ER lumen protein retaining receptor 1, putative (PF3D7_1330400.1) in Plasmodium falciparum [Q8IE22]

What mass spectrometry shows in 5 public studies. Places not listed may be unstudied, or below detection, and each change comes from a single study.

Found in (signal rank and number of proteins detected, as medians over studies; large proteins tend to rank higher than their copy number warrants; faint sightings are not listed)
• gametocytes; rank 390 of 4300 (1 study)
• asexual blood stage (Plasmodium falciparum with Homo sapiens); rank 1100 of 5900 (1 study)
• cultured cells; rank 1100 of 3800 (2 studies, 750 to 1400)
• stage V gametocytes; rank 1000 of 2300 (1 study)

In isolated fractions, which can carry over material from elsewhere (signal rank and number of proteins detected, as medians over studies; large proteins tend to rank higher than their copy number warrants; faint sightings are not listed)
• gametocytes, 35-45% sucrose fraction; rank 70 of 1700 (1 study)
• gametocytes, 45-60% sucrose fraction; rank 100 of 1700 (1 study)
• gametocytes, 25-35% sucrose fraction; rank 100 of 1600 (1 study)